Arabidopsis thaliana SCL33 Serine/arginine-rich SC35-like splicing factor SCL33 [Q9SEU4]

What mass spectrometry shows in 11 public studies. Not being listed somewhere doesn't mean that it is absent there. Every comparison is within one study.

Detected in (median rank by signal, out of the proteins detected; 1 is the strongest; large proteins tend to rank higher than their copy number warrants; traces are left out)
root	no. 1300 of 7800 (2 studies, 1300 to 1400)
embryo	no. 660 of 1900 (1 study)
whole plant	no. 4300 of 10000 (1 study)
seed	no. 3800 of 7800 (1 study)

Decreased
nitrogen starvation vs control with nitrogen, in atg7 knockout — Arabidopsis thaliana plants — quantified only in atg7 control (n=4)

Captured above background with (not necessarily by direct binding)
AtGRP7 RNA-bait pull-down vs empty beads — pull-downs with beads from nucleoplasmic protein extract of Arabidopsis thaliana — 5.4× (n=4)
ACINUS-TurboID vs TurboID-YFP control — streptavidin pull-downs from 10-day-old Arabidopsis thaliana seedlings — 12× (n=3)
PININ-TurboID vs TurboID-YFP control — streptavidin pull-downs from 10-day-old Arabidopsis thaliana seedlings — 7× (n=3)
RSB-TurboID pull-down vs YFP-TurboID control — streptavidin pull-downs from biotin-treated Arabidopsis thaliana seedlings expressing TurboID fusions — quantified only in RSB-TD (n=3)
TurboID-ROP6 pull-down vs TurboID-YFP alone, both mock-treated — streptavidin pull-downs from 7-day-old Arabidopsis thaliana seedlings expressing TurboID-Venus-ROP6 vs streptavidin pull-downs from 7-day-old Arabidopsis thaliana seedlings expressing TurboID-YFP — quantified only in ROP6 mock (n=3)

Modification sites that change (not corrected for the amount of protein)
S269 phosphorylation (Q9SEU4): phosphite vs phosphate-starved — Arabidopsis thaliana suspension cell cultures — 3.5× higher (n=3)
S269 phosphorylation (Q9SEU4): phosphate vs phosphite — Arabidopsis thaliana suspension cell cultures — 5.2× lower (n=3)
S271 and/or S273 phosphorylation (Q9SEU4): phosphite vs phosphate-starved — Arabidopsis thaliana suspension cell cultures — 13× higher (n=3)
Y163 phosphorylation (Q9SEU4): phosphate vs phosphate-starved — Arabidopsis thaliana suspension cell cultures — 13× lower (n=4)
Y163 phosphorylation (Q9SEU4): phosphate vs phosphite — Arabidopsis thaliana suspension cell cultures — 11× lower (n=3)
Y164 phosphorylation (Q9SEU4): phosphate vs phosphite — Arabidopsis thaliana suspension cell cultures — 4× lower (n=3)
Y262 phosphorylation (Q9SEU4): phosphite vs phosphate-starved — Arabidopsis thaliana suspension cell cultures — 2.4× higher (n=3)